== Small ribosomal subunit protein eS4y (RPS4B), Arabidopsis thaliana [P49204] ==

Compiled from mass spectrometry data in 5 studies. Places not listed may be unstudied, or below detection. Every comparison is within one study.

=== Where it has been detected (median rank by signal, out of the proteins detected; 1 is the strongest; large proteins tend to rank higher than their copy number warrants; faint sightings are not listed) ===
- leaf epidermis (Arabidopsis thaliana with Fusarium graminearum) — rank 290 of 3600 (1 study)
- leaf epidermis — rank 310 of 3700 (1 study)

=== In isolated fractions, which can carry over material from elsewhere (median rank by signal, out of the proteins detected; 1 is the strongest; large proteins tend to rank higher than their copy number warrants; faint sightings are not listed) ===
- cultured cells, clathrin-coated vesicles — rank 170 of 3400 (1 study)
- cotyledon, soluble fraction — rank 170 of 1800 (1 study)

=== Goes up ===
- shoots of Arabidopsis thaliana seedlings; 48 h phosphate resupply vs continued phosphate starvation: 2.2× (n=4)

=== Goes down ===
- Arabidopsis thaliana plants; nitrogen starvation vs control with nitrogen, in atg7 knockout: 1.9× (n=4)